Macaca mulatta COL5A1 (Collagen type V alpha 1 chain) [A0A1D5QCT7]

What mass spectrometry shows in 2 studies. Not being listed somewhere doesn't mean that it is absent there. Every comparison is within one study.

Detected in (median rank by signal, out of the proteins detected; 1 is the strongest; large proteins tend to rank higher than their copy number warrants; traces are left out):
* skin of back: no. 970 of 5300 (1 study)
* femoral vein: no. 930 of 3300 (1 study)
* facial skin: no. 1300 of 3400 (1 study)
* ileocecum: no. 1900 of 5300 (1 study)
* uterus: no. 1900 of 4800 (1 study)
* carotid artery: no. 2000 of 4500 (1 study)
* femoral artery: no. 2200 of 3500 (1 study)
* ovary: no. 2500 of 4400 (1 study)
* pancreas: no. 2700 of 5300 (1 study)
* stomach: no. 3300 of 6600 (1 study)
* aortic arch: no. 2800 of 4800 (1 study)
* thyroid gland: no. 3100 of 5000 (1 study)
* fallopian tube: no. 4000 of 6400 (1 study)
* lung: no. 4100 of 6200 (1 study)
* cecum: no. 4500 of 6500 (1 study)

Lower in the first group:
* gestation day 110 vs day 85 — albumin-depleted amniotic fluid from pregnant rhesus macaques — 2.6-fold (n=7)
* gestation day 135 vs day 85 — albumin-depleted amniotic fluid from pregnant rhesus macaques — 3.7-fold (n=7)
* gestation day 135 vs day 110 — albumin-depleted amniotic fluid from pregnant rhesus macaques — 1.4-fold (n=7)